== LDBPK_352510 (Ribosomal RNA-processing protein 7 C-terminal domain-containing protein), Leishmania donovani [E9BSC1] ==

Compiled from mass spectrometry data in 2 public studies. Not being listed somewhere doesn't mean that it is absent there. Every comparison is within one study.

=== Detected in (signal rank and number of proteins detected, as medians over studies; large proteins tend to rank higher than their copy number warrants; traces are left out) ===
* axenic amastigotes; rank 960 of 2500 (1 study)
* cultured cells; rank 1900 of 5800 (2 studies, 1700 to 2000)

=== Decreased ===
* 48 h putrescine starvation vs putrescine-supplemented 0 h — Leishmania donovani ornithine decarboxylase deletion (del-odc) promastigotes — 1.3× (n=3)